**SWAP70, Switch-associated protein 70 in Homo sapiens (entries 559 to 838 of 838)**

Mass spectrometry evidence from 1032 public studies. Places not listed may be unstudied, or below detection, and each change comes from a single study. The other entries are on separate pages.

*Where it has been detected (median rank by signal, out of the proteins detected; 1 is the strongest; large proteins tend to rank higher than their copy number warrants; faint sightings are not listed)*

- HepG2 cells	#3300 of 7400 (14 studies, middle half 2800 to 3500)
- middle temporal gyrus	#2200 of 3200 (1 study)
- iPSC-derived neurons	#2900 of 5600 (2 studies, 1900 to 3900)
- PeTa cells	#2300 of 3700 (1 study)
- brain organoids (Homo sapiens with Oropouche virus)	#2800 of 5200 (1 study)
- PEO1 cells	#3100 of 6300 (1 study)
- JHOC-5 cells	#3200 of 6900 (2 studies, 2900 to 3500)
- pancreatic tumor epithelium	#2200 of 3200 (1 study)
- stem cell-derived islets	#2700 of 4700 (1 study)
- OMM2.3 cells	#2300 of 3300 (1 study)
- 22Rv1 cells	#2900 of 5500 (4 studies, 1100 to 4000)
- Caki-2 cells	#2300 of 3300 (1 study)
- colorectal adenoma	#2900 of 5200 (2 studies, 2600 to 3200)
- acute myeloid leukemia cells	#2600 of 4300 (1 study)
- CD4+ CAR-T cells	#2900 of 5100 (1 study)
- SK-N-BE(2) cells	#3300 of 6600 (2 studies, 2900 to 3600)
- brainstem	#2600 of 4000 (1 study)
- skin organoid epidermis	#3400 of 7100 (1 study)
- paraganglioma	#2400 of 3500 (1 study)
- MEG-01 cells	#3500 of 7300 (2 studies, 2600 to 4300)
- blastocyst	#3100 of 5800 (1 study)
- hippocampal graft (Homo sapiens with Mus musculus)	#3600 of 7600 (1 study)
- K562 cells	#3500 of 7300 (9 studies, middle half 3100 to 4200)
- hippocampus	#2800 of 4700 (2 studies, 2800 to 2900)
- pancreas	#3300 of 6300 (2 studies, 3000 to 3700)
- interventricular septum	#3100 of 5400 (1 study)
- temporal cortex	#3100 of 5300 (1 study)
- NCI-H660 cells	#4100 of 9500 (1 study)
- right atrial appendage	#2600 of 3900 (1 study)
- OVSAHO cells	#3000 of 5000 (1 study)
- VL-17A cells	#3300 of 6100 (1 study)
- H4 cells	#3000 of 5100 (1 study)
- liver	#3100 of 5300 (7 studies, 2300 to 3500)
- LS174T cells	#2900 of 4700 (2 studies, 2400 to 3500)
- MOLT-4 cells	#3200 of 5600 (2 studies, 2500 to 3900)
- double-positive cells	#3300 of 5800 (1 study)
- medulloblastoma	#3800 of 7700 (2 studies, 3500 to 4000)
- WaGa cells (Homo sapiens with Merkel cell polyomavirus)	#2800 of 4200 (1 study)
- MKL-1 cells (Homo sapiens with Merkel cell polyomavirus)	#2700 of 3900 (1 study)
- MDA-MB-415 cells	#2700 of 4000 (1 study)
- D283 Med cells	#4300 of 9600 (1 study)
- iPSC-derived endothelial cells	#3600 of 6700 (1 study)
- ES-2 cells	#3000 of 4800 (1 study)
- Huh7 cells (Homo sapiens with MERS coronavirus)	#3700 of 6900 (1 study)
- induced neurons	#3900 of 7600 (3 studies, 3500 to 4600)
- skin tumor	#3600 of 6500 (1 study)
- PNT1A cells	#3200 of 5300 (1 study)
- OV231 cells	#3800 of 7200 (1 study)
- Huh7 xenograft tumor (Homo sapiens with Mus musculus)	#3000 of 4400 (1 study)
- medulloblastoma tumor	#4100 of 8300 (1 study)
- CaOV3 cells	#3200 of 5000 (1 study)
- N/TERT-1 keratinocytes	#3800 of 6900 (1 study)
- T cells	#3100 of 4400 (3 studies, 2600 to 3600)
- colon goblet cells	#3800 of 6800 (1 study)
- brain	#3500 of 5700 (2 studies, 3000 to 4100)
- GP2d cells	#3700 of 6200 (1 study)
- iPSC-derived cardioids	#3200 of 4600 (1 study)
- neurons	#3600 of 5800 (1 study)
- H460 cells	#3900 of 6500 (1 study)
- prostate cancer cells	#4700 of 9600 (1 study)
- SK-N-BE(2) cells (Homo sapiens with Human alphaherpesvirus 3)	#3600 of 5600 (1 study)
- CD8+ CAR-T cells	#3900 of 6400 (1 study)
- OE33 cells	#3600 of 5500 (1 study)
- T-REx-293 cells	#4600 of 8900 (1 study)
- jejunal enterocytes	#3800 of 6200 (1 study)
- enteroids	#3900 of 6300 (1 study)
- LP-1 cells	#4500 of 8100 (1 study)
- IGROV1 cells	#3600 of 5200 (1 study)
- mammary xenograft tumor (Homo sapiens with Mus musculus)	#4500 of 8100 (1 study)
- jejunal mucosa	#4100 of 6400 (1 study)
- HMy2.C1R cells	#4500 of 7700 (1 study)
- LNCaP cells	#4100 of 6400 (4 studies, 2800 to 5300)
- telencephalic organoids	#4000 of 5900 (1 study)
- cardiac organoids	#4200 of 6600 (1 study)
- lymphoma cell lines	#5000 of 9100 (1 study)
- iPSC-derived midbrain progenitor cells	#4300 of 6700 (1 study)
- OPM-2 cells	#4900 of 8100 (1 study)
- TT cells	#5000 of 8100 (1 study)
- Merkel cell carcinoma xenograft tumor (Homo sapiens with Mus musculus)	#5800 of 11000 (1 study)
- SW1463 cells	#5600 of 8600 (1 study)
- iPSC-derived dopaminergic neurons	#5600 of 8800 (1 study)

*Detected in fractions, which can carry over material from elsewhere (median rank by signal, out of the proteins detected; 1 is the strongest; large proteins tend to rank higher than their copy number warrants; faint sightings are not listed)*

- fibroblasts, cytosol	#400 of 6100 (1 study)
- fibroblasts, cytosol (Homo sapiens with Murine respirovirus)	#440 of 5900 (1 study)
- HUVEC, culture medium	#390 of 3100 (1 study)
- bronchial epithelial cells, mucus	#470 of 4000 (1 study)
- nasal epithelial cells, mucus	#510 of 4000 (1 study)
- HBEC34-KT cells, culture medium	#610 of 5000 (1 study)
- brain microvascular endothelial cells, extracellular vesicles	#460 of 2900 (1 study)
- MDS-L cells, nucleus	#460 of 2400 (1 study)
- 3D bone model, culture medium	#460 of 2300 (1 study)
- THP-1 macrophages, culture medium	#340 of 1200 (1 study)
- SU-DHL-5 cells, chromatin	#610 of 3400 (1 study)
- JEG-3 cells, extracellular vesicles (Homo sapiens with Zika virus)	#460 of 1600 (1 study)
- MOLM-14 cells, extracellular vesicles	#630 of 2800 (1 study)
- fibroblasts, organelles (Homo sapiens with Murine respirovirus)	#980 of 6700 (1 study)
- MDA-MB-231 cells, cytosol	#790 of 4200 (1 study)
- MDA-MB-231 cells, culture medium	#660 of 2800 (2 studies, 580 to 740)
- HS-5 cells, culture medium	#570 of 1900 (1 study)
- neuroblastoma xenograft, plasma membrane	#850 of 4300 (1 study)
- fibroblasts, organelles	#1100 of 6700 (1 study)
- PANC-1 cells, culture medium	#700 of 2800 (1 study)
- umbilical vein endothelial cells, mitochondria (Homo sapiens with Acinetobacter baumannii)	#740 of 2600 (1 study)
- foreskin fibroblasts, cytoplasm	#1200 of 5900 (1 study)
- pancreatic cancer cell lines, culture medium	#1000 of 4100 (1 study)
- cancer-associated fibroblasts, culture medium	#1000 of 4100 (1 study)
- colorectal cancer cell lines, culture medium	#1000 of 4100 (1 study)
- lung cancer cell lines, culture medium	#1200 of 4100 (1 study)
- HEK293T cells, microsomes	#1500 of 6400 (1 study)
- Huh7 cells, cytoplasm	#1400 of 5700 (1 study)
- naive pluripotent stem cells, chromatin	#1400 of 5600 (1 study)
- engineered vascular tissue, soluble extract	#1700 of 8100 (1 study)
- fibroblasts, nucleus	#1600 of 6600 (1 study)
- fibroblasts, nucleus (Homo sapiens with Murine respirovirus)	#1600 of 6600 (1 study)
- engineered vascular tissue, ECM-enriched extract (guanidine)	#2300 of 7800 (1 study)

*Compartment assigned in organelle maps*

- cytosol	U2OS cells, HFFF2 cells, HEK293 cells, SGBS adipocytes, iNeurons, iPSC-CMs

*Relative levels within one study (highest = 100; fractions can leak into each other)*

- haematopoietic and lymphoid cancer cell lines 100, pleura cancer cell lines 96, skin cancer cell lines 78, thyroid cancer cells 78, down to biliary tract cancer cell lines 32
- HBMEC/ciB cells plasma membrane 100, HBMEC/ciB cells crude membranes 83, hCMEC/D3 cells plasma membrane 66, hCMEC/D3 cells crude membranes 37
- SK-BR-3 cells 100, HCC1954 cells 70, HCC1569 cells 64, BT-549 cells 57, down to LCC2 cells 38
- BT-20 cells 100, HCC1143 cells 85, HCC1419 cells 76, SUM149PT cells 72, down to MCF7 cells 38
- SUM185PE cells 100, MDA-MB-231 cells 83, HCC1599 cells 65, MDA-MB-453 cells 63, down to HCC2157 cells 28
- foreskin fibroblasts 100, embryoid bodies 44, induced pluripotent stem cells 42
- induced pluripotent stem cells 100, RKO cells 91, HT-29 cells 44
- ECRF24 cells 100, Caki-1 cells 91, ACHN cells 46, A-498 cells 34, down to Caki-2 cells 21
- ML-2 cells 100, PL-21 cells 65, OCI-AML5 cells 58, SD-1 cells 43, down to OCI-AML3 cells 8
- G-361 cells 100, SK-MEL-1 cells 64, SH-4 cells 62, SK-MEL-3 cells 54, down to A375 cells 30
- MN-60 cells 100, COG-LL-356h cells 79, CCRF-SB cells 65, 380 cells 65, down to DND-41 cells 11
- KYSE-270 cells 100, COR-L24 cells 82, SU.86.86 cells 51, TT cells 13
- foreskin fibroblasts 100, embryonic stem cells 78, 2102Ep cells 45
- HUVEC 100, iPSC-derived endothelial cells 24, induced pluripotent stem cells 24
- stromal vascular fraction 100, white adipose tissue 73, adipocytes 25
- RPE1 cells 100, U2OS cells 74, HCT116 cells 52, HEK293T cells 36
- HLF cells 100, PLC/PRF/5 cells 80, PH5CH hepatocytes 79, SNU-387 cells 70, down to HepG2 cells 27
- BLM cells 100, NCI-H1975 cells 60, SK-MEL-2 cells 59, SK-MEL-147 cells 51, down to K562 cells 12
- PANC-1 cells 100, HPAC cells 39, SW1990 cells 38, AsPC-1 cells 29, down to MIA PaCa-2 cells 11
- GAMG cells 100, HepG2 cells 47, RKO cells 40, U2OS cells 40, down to K562 cells 1
- HLF cells 100, PH5CM-LTb1 cells 91, PLC/PRF/5 cells 80, PH5CH cells 79, down to HepG2 cells 27
- NCI-H23 cells culture medium 100, NCI-H1975 cells culture medium 57, NCI-H1437 cells culture medium 38
- GIN31 cells membranes 100, GIN28 cells membranes 85, GIN8 cells membranes 48, astrocytes membranes 46
- PANC-1 cells 100, PANC-1 and stellate cell co-culture 74, pancreatic stellate cells 4
- PANC-1 cells 100, PANC-1 and stellate cell co-culture 90, pancreatic stellate cells 34
- SK-OV-3 cells 100, KURAMOCHI cells 73, NIH:OVCAR-3 cells 65, JHOC-5 cells 50, down to IGROV1 cells 32
- gastric tumor tissue immune cells 100, gastric tumor tissue 36, gastric tumor stroma 27
- fractions of neural stem cells: cytosol 100, whole 79, nucleus 33
- MDA-MB-231 cells 100, BT-549 cells 19, MCF10A cells 3

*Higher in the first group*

- SARS-CoV-2 infection (24 h) vs mock — human Calu-3 cells — 1.7x (n=3)
- embryoid body differentiation vs undifferentiated stem cells — embryoid bodies differentiated from human HS980 embryonic stem cells vs human HS980 embryonic stem cells — 1.5x (n=3)
- 5 µM FRB44 vs untreated — patient-derived GNS166 glioma stem cells cultured as adherent neural stem cell cultures — 1.7x (n=4)
- 5 µM FRB56 vs untreated — patient-derived GNS166 glioma stem cells cultured as adherent neural stem cell cultures — 1.5x (n=4)
- gefitinib-resistant HCC827/GR vs parental HCC827 — human HCC827 lung adenocarcinoma cells — 1.5x (n=3)
- MRPS31 knockout vs wild type — human HEK293 cells — 1.7x (n=4)
- chronic heat stress 39 °C for 4 days vs 37 °C, Hsp90β knockout — human HEK293T cells — 1.5x (n=3)
- 14 days on 2D polystyrene vs day 0 — CD34-positive hematopoietic stem cells from mobilized peripheral blood of healthy donors, expanded in vitro — 1.8x (n=4)
- 14 days on 3D PDMS scaffolds vs day 0 — CD34-positive hematopoietic stem cells from mobilized peripheral blood of healthy donors, expanded in vitro — 1.6x (n=4)
- HNF4A DNA-binding domain deletion vs wild type, at day 16 — immature hepatocytes (day 16 of differentiation) derived from human embryonic stem cells — 2x (n=4)
- sodium butyrate (0.5 mM, 5 days) vs undifferentiated — human HL-60 clone 15 cells — 1.7x (n=4)
- sodium butyrate plus IL-5 (5 days) vs undifferentiated — human HL-60 clone 15 cells — 2x (n=4)
- miR-940 overexpression vs control pre-miR transfection — human HT-1080 fibrosarcoma cells — 2x (n=4)
- day 1 vs day 0 of neuronal differentiation — H9 human embryonic stem cells differentiating into induced neurons by NGN2 induction — 1.3x (n=2)
- day 2 vs day 0 of neuronal differentiation — H9 human embryonic stem cells differentiating into induced neurons by NGN2 induction — 1.5x (n=2)
- ATG12 knockout vs wild type — human H9 embryonic stem cell-derived induced neurons at day 20 of differentiation — 1.3x (n=4)
- apical-out suspension culture vs Matrigel culture, both in differentiation medium for 6 days — human jejunal enteroids derived from adult stem cells — 2.9x (n=4)
- polyomavirus BK nephropathy vs stable graft function control — formalin-fixed paraffin-embedded kidney transplant biopsies from patients — quantified only in BK nephropathy (n=5, technical repeats)
- day 34 vs day 22 of differentiation — kidney organoids differentiated from human induced pluripotent stem cells — 1.6x (n=3)
- aortic valve stenosis vs mitral valve regurgitation — left ventricular myocardial tissue of human adults — 1.7x (n=17)
- hepatocellular carcinoma tumor vs adjacent non-tumor tissue — liver tissue from patients with hepatocellular carcinoma — 3.5x (n=124)
- hepatocellular carcinoma tumor vs matched adjacent non-tumor tissue — liver tissue of hepatocellular carcinoma patients — 1.6x (n=8)
- lymphocyte-rich hepatocellular carcinoma vs adjacent normal tissue — formalin-fixed paraffin-embedded liver tissue from patients with hepatocellular carcinoma — 3.3x (n=13)
- hepatocellular carcinoma tumor vs adjacent non-tumorous liver — immune cell-depleted cell pellets (tumor, hepatocyte and stromal cells) from liver tissue of patients with hepatocellular carcinoma — 3.2x (n=29)
- TGF-β1 (10 days) vs untreated — human MCF10A cells — 1.5x (n=2)
- MDA-MB-231 triple-negative breast cancer cells vs non-tumorigenic MCF-10A cells — human MDA-MB-231 breast cancer cells vs human MCF-10A breast epithelial cells — 31x (n=9)
- radioresistant vs parental (radiosensitive) — human MDA-MB-231 triple-negative breast cancer cells — 1.8x (n=3)
- day 10 vs day 1 of differentiation, without IGF1 — primary human myotubes differentiated in culture from skeletal muscle myoblasts in serum-free medium — 1.6x (n=4)
- RMC-7977 (168 h) vs DMSO — human PANC-1 pancreatic cancer cells — 1.7x (n=3)
- FLCN knockout vs FLCN wild-type — human RPTEC/TERT1 renal proximal tubular epithelial cells — 1.8x (n=3)
- H2O2 (5 min) vs untreated — chromatin fraction of human U2OS cells — 4.5x (n=4)
- H2O2 (20 min) vs untreated — chromatin fraction of human U2OS cells — 4.2x (n=4)

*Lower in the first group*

- 22Rv1 prostate cancer cells vs benign RWPE-1 cells, both in MEM — human 22Rv1 prostate cancer cells vs human RWPE-1 benign prostate epithelial cells — 5.7x (n=3)
- dBET6-resistant vs parental — human A1847 ovarian cancer cells — 1.6x (n=4)
- thalidomide-degrader-resistant vs parental — human A1847 ovarian cancer cells — 1.6x (n=4)
- EBV infection (2 days) vs uninfected — primary B cells isolated from human peripheral blood and cultured — 1.5x (n=3)
- EBV infection (4 days) vs uninfected — primary B cells isolated from human peripheral blood and cultured — 1.9x (n=3)
- EBV infection (7 days) vs uninfected — primary B cells isolated from human peripheral blood and cultured — 2x (n=3)
- EBV infection (14 days) vs uninfected — primary B cells isolated from human peripheral blood and cultured — 2.5x (n=3)
- EBV infection (28 days) vs uninfected — primary B cells isolated from human peripheral blood and cultured — 2.7x (n=3)
- adipogenic differentiation (14 days) vs undifferentiated — human bone marrow-derived mesenchymal stromal cells expanded in culture — 2.3x (n=5)
- cortical organoids (IDMA medium) vs undifferentiated iPSCs — 10-week cortical organoids differentiated from human induced pluripotent stem cells vs human induced pluripotent stem cells (UCLiOO017-A-1 line) — 2.4x (n=3)
- cortical organoids (BrainPhys medium) vs undifferentiated iPSCs — 10-week cortical organoids differentiated from human induced pluripotent stem cells vs human induced pluripotent stem cells (UCLiOO017-A-1 line) — 8.4x (n=3)
- FBL knockdown vs scrambled control, 96 h — cultured human cells — 1.4x (n=3)
- rosiglitazone vs solvent control — adipocytes differentiated in culture from stromal vascular fraction cells of human subcutaneous adipose tissue — 1.9x (n=7)
- 3D bioreactor vs 2D plate culture, supermeres — conditioned medium of human DiFi colorectal cancer cells — quantified only in Supermere 2D (n=3)
- Q-VD-OPh vs DMSO vehicle — normal human epidermal keratinocytes cultured from neonatal foreskin — 35x (n=3)
- eosinophilic esophagitis vs healthy control — esophageal epithelial biopsies from adults — 1.7x (n=10)
- neoplastic parenchyma vs histologically healthy acinar parenchyma — microdissected parenchymal regions of pancreas from pancreatic ductal adenocarcinoma patients — 2.5x (n=9)
- invasive carcinoma vs FOXJ1-negative epithelium — laser-microdissected epithelial cells from human fallopian tube lesions and high-grade serous carcinoma — 1.5x (n=6)
- cysteine-free medium vs complete medium (24 h) — human HEK293T cells — 2.2x (n=4)
- PNPLA3-I148M vs wild-type PNPLA3 — human Hep3B hepatoma cells with endogenous PNPLA3 (HiBiT-tagged) — 1.4x (n=8)
- day 20 of HC3X differentiation vs day 0 undifferentiated — human induced pluripotent stem cells undergoing hepatogenic differentiation — 2.3x (n=4)
- HCMV infection (72 h) vs mock, in wild-type cells — human HFF-1 foreskin fibroblasts — 1.6x (n=4)
- narciclasine (24 h) vs DMSO — human HMC3 microglial cells — 1.6x (n=3)
- Ngn2-induced neurons (18 days) vs hiPSCs — human hiPSC-derived Ngn2-induced neurons vs human hiPSCs — 5.1x (n=2)
- day 8 vs day 0 of neuronal differentiation — H9 human embryonic stem cells differentiating into induced neurons by NGN2 induction — 1.5x (n=2)
- day 10 vs day 0 of neuronal differentiation — H9 human embryonic stem cells differentiating into induced neurons by NGN2 induction — 1.9x (n=2)
- day 12 vs day 0 of neuronal differentiation — H9 human embryonic stem cells differentiating into induced neurons by NGN2 induction — 2.2x (n=2)
- day 7 of neuronal induction vs undifferentiated iPSCs — human iPSC-derived cells carrying doxycycline-inducible NGN2, cultured feeder-free — 2.4x (n=3)
- day 14 of neuronal induction vs undifferentiated iPSCs — human iPSC-derived cells carrying doxycycline-inducible NGN2, cultured feeder-free — 2.7x (n=3)
- iPSC 201B7 vs parental dermal fibroblasts — human induced pluripotent stem cells 201B7 vs human dermal fibroblasts HDF1388 in culture — 7.9x (n=3)
- day 60 vs day 5 of maturation, wild type — human iPSC-derived cardiomyocytes — 3.5x (n=3)
- day 60 vs day 5 of maturation, cTnC D65A mutant — human iPSC-derived cardiomyocytes — 3.8x (n=3)
- day 3 of neuronal differentiation vs undifferentiated iPSCs — human KOLF2.1J iPSCs differentiated into neurons in culture — 1.9x (n=5)
- day 7 of neuronal differentiation vs undifferentiated iPSCs — human KOLF2.1J iPSCs differentiated into neurons in culture — 4x (n=5)
- day 10 of neuronal differentiation vs undifferentiated iPSCs — human KOLF2.1J iPSCs differentiated into neurons in culture — 2.4x (n=5)
- day 14 of neuronal differentiation vs undifferentiated iPSCs — human KOLF2.1J iPSCs differentiated into neurons in culture — 2.9x (n=5); this study has 2 more such comparisons
- day 5 vs day 0 of doxycycline-induced NGN3 differentiation — human NGN3-inducible iPSC-derived neurons (NGN3m line) differentiated in culture — 2.2x (n=3)
- day 5 vs day 3 of doxycycline-induced NGN3 differentiation — human NGN3-inducible iPSC-derived neurons (NGN3m line) differentiated in culture — 1.6x (n=3)
- day 7 of differentiation vs day 0 iPSCs — human Ff-I01 iPSCs differentiated into hepatocyte-like cells in 2D culture — 1.7x (n=3)
- day 9 of differentiation vs day 0 iPSCs — human Ff-I01 iPSCs differentiated into hepatocyte-like cells in 2D culture — 1.6x (n=3)
- day 11 of differentiation vs day 0 iPSCs — human Ff-I01 iPSCs differentiated into hepatocyte-like cells in 2D culture — 1.7x (n=3)
- chronic BRAF-inhibitor resistant vs parental, both DMSO-treated — human K029A melanoma cells — 3.7x (n=3)
- LNCaP prostate cancer cells vs benign RWPE-1 cells, both in MEM — human LNCaP prostate cancer cells vs human RWPE-1 benign prostate epithelial cells — 5.1x (n=3)
- formalin-fixed paraffin-embedded vs fresh frozen preservation — WHO grade I meningioma tumour tissue from patients — 1.7x (n=8)
- M1 polarization (LPS + IFN-gamma) vs M2 polarization (IL-4 + IL-13) — in vitro polarized macrophages derived from blood monocytes of healthy donors — 1.7x (n=3)
- IGF1 supplementation vs none, day 8 of differentiation — primary human myotubes differentiated in culture from skeletal muscle myoblasts in serum-free medium — 1.6x (n=4)
- IGF1 supplementation vs none, day 9 of differentiation — primary human myotubes differentiated in culture from skeletal muscle myoblasts in serum-free medium — 1.5x (n=4)
- IGF1 supplementation vs none, day 10 of differentiation — primary human myotubes differentiated in culture from skeletal muscle myoblasts in serum-free medium — 1.7x (n=4)
- DOT1L inhibitor plus EZH2 inhibitor vs DMSO — human OCI-Ly8 diffuse large B cell lymphoma cells — 1.5x (n=4)
- 500 nM brequinar (7 days) vs DMSO — human PaTu-8902 pancreatic cancer cells — 1.3x (n=3)
- PC3 prostate cancer cells vs benign RWPE-1 cells, both in MEM — human PC3 prostate cancer cells vs human RWPE-1 benign prostate epithelial cells — 2.5x (n=3)
- day 8 vs day 0 of neuronal induction, 3D culture — human ReNcell neural stem cells differentiated into neurons — 1.3x (n=2)
- day 18 vs day 0 of neuronal induction, 3D culture — human ReNcell neural stem cells differentiated into neurons — 1.4x (n=2)
- rosiglitazone vs DMSO (8 days) — in vitro differentiated human SGBS adipocytes — 1.6x (n=3)
- 7 days after wounding vs 1 day after wounding — full-thickness skin biopsies from leg wounds of healthy older adults — 1.3x (n=14)
- 4 days vs 0 min of differentiation — human pluripotent stem cells differentiating into cerebral organoids — 1.3x (n=4)
- 8 days vs 0 min of differentiation — human pluripotent stem cells differentiating into cerebral organoids — 1.3x (n=4)
- TBXT-inhibiting DARPin D4 vs control DARPin E3_5, both with non-targeting sgRNA — human UM-Chor1 chordoma cells expressing Cas9 — 1.6x (n=3)
- TA shRNA knockdown vs no knockdown, both with doxycycline for 9 days — human WaGa Merkel cell carcinoma cells — 2.5x (n=3)
- TA shRNA knockdown vs wild type (10 days) — human WaGa Merkel cell carcinoma cells — 1.5x (n=3)

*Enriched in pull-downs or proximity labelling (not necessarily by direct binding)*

- mycBirA*-Rab11a vs mycBirA* alone — streptavidin pull-downs from human A2780 ovarian cancer cells expressing mycBirA* — quantified only in Rab11a (n=4)
- mycBirA*-Rab25 vs mycBirA* alone — streptavidin pull-downs from human A2780 ovarian cancer cells expressing mycBirA* — quantified only in Rab25 (n=4)
- HA-EDEM2 pull-down vs empty vector pull-down — anti-HA pull-downs from human A375 melanoma cells — 5.9x (n=3)
- AMP-Rlig1 pull-down vs bead control, unstressed cells — pull-downs with recombinant AMP-Rlig1 from lysates of human HEK293 Rlig1-knockout cells vs pull-downs with beads alone from lysates of human HEK293 Rlig1-knockout cells — quantified only in AMP-Rlig1 (n=3)
- K57A-Rlig1 pull-down vs bead control, unstressed cells — pull-downs with recombinant K57A-Rlig1 from lysates of human HEK293 Rlig1-knockout cells vs pull-downs with beads alone from lysates of human HEK293 Rlig1-knockout cells — quantified only in K57A-Rlig1 (n=3)
- BioID2-MAP4K4 (N-terminal fusion) pull-down vs BioID2 alone — streptavidin pull-downs of biotinylated proteins from human HEK-293T cells expressing BioID2 — 7.9x (n=3)
- PSMC2-BirA* pull-down vs BirA* alone — streptavidin pull-downs from human HEK293T (Flp-In T-REx 293) cells with tetracycline-induced expression of the biotin ligase BirA*, grown with biotin — 4x (n=4)

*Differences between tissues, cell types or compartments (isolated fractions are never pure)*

- embryonal carcinoma cells vs foreskin fibroblasts — Homo sapiens — 2.1x lower (n=3)
- primary adipocytes vs stromal vascular fraction — Homo sapiens — 3.9x lower (n=7)
- immune-enriched vs tumor-enriched cellular neighborhood — archival FFPE triple-negative breast cancer tissue, laser-microdissected cellular neighborhoods — 2.5x higher (n=4)
- cancer-associated fibroblasts vs cancer cell lines — Homo sapiens — 1.7x higher (n=3)
- nucleus vs cytosol, resting cells — Homo sapiens CD4+ T cells — 3.2x lower (n=3)
- membrane/organelle fraction vs cytosol, resting cells — Homo sapiens CD4+ T cells — 2.6x lower (n=3)
- supermeres vs extracellular vesicle pellet, 2D culture — conditioned medium of human DiFi colorectal cancer cells — quantified only in Supermere 2D (n=3)
- fibroblasts vs iPSCs — Homo sapiens — 2.4x higher (n=3)
- foreskin fibroblasts vs H9 embryonic stem cells — Homo sapiens — 1.4x higher (n=3)
- foreskin fibroblasts vs HS980 embryonic stem cells — Homo sapiens — 1.4x higher (n=3)
- nuclear vs cytoplasmic fraction, mock-infected — Homo sapiens foreskin fibroblasts — 3.5x lower (n=3)
- HBMEC/ciB vs hCMEC/D3 plasma membrane — Homo sapiens plasma membrane — 1.5x higher (n=3)
- immortalized HCMEC/D3 cells vs primary HBMVEC — Homo sapiens — 2.7x lower (n=3)
- nuclear fraction vs cytoplasmic fraction — Homo sapiens HEK293F cells — quantified only in cytoplasm input (n=4)
- microsomes vs cell lysate — human HEK293T cells expressing cleavable epitope-tagged REEP5 — 1.8x lower (n=3)
- microsomes vs cell lysate — human HEK293T cells expressing cleavable epitope-tagged SEC61b — 1.7x lower (n=3)
- HepG2 cells vs PH5CH hepatocytes — Homo sapiens — 3x lower (n=3)
- HT-29 cells vs iPSCs — Homo sapiens — 2.3x lower (n=3)
- HUVECs vs iPSCs — Homo sapiens — 4.1x higher (n=3)
- hiPS cells vs HEK293 cells, both carrying inducible KRAB-dCas9 — Homo sapiens — 4.4x higher (n=3)
- KURAMOCHI vs CAOV3 cells — Homo sapiens — 1.6x higher (n=6)
- nucleus vs whole cell input — human neural stem cells — 2.3x lower (n=4)
- nucleus vs cytosol — human neural stem cells — 3.1x lower (n=4)
- hSYN1::dTomato+ neurons vs SOX2::EGFP+ progenitors at day 40 — Homo sapiens — 1.4x lower (n=3)
- stroma vs tumor epithelium — Homo sapiens — 1.9x higher (n=15)
- skull vs pelvis — Homo sapiens — 1.6x higher (n=15)
- fibroblast-like synoviocytes vs mesenchymal stromal cells — Homo sapiens — 1.7x higher (n=5)

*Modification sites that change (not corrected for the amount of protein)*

- S312 phosphorylation (Q9UH65): vvDD-IL2 vaccinia virus infection vs mock — human PANC-1 pancreatic carcinoma cells — 1.5x lower (n=4)
- S312 phosphorylation (Q9UH65): 8 days vs 0 min of differentiation — human pluripotent stem cells differentiating into cerebral organoids — 1.8x lower (n=4)
- S388 phosphorylation (Q9UH65): additional 10% serum (10 min) vs untreated — human SU-DHL-4 cells — 2x higher (n=4)
- Y517 phosphorylation (Q9UH65): 30 min anti-IgM stimulation vs unstimulated, both with DMSO solvent — human BL-2 Burkitt lymphoma cells — 6.2x higher (n=2)
- Y517 tyrosine phosphorylation (Q9UH65): CSK inhibitor (15 min) vs DMSO — human DOHH2 B-cell lymphoma cells — 4.3x higher (n=3)
- Y517 tyrosine phosphorylation (Q9UH65): CSK inhibitor (120 min) vs DMSO — human DOHH2 B-cell lymphoma cells — 1.7x higher (n=3)
- Y517 phosphotyrosine (Q9UH65): BTK L528W vs wild-type BTK, both DMSO-treated — human TMD8 lymphoma cells expressing BTK — 1.4x lower (n=2)
- Y517 phosphotyrosine (Q9UH65): pirtobrutinib vs DMSO in wild-type BTK cells — human TMD8 lymphoma cells expressing BTK — 1.4x higher (n=2)
- Y517 phosphotyrosine (Q9UH65): pirtobrutinib vs DMSO in BTK L528W cells — human TMD8 lymphoma cells expressing BTK — 1.4x higher (n=3)
- Y517 tyrosine phosphorylation (Q9UH65): CSK inhibitor (15 min) vs DMSO — human TMD8 B-cell lymphoma cells — 3.8x higher (n=3)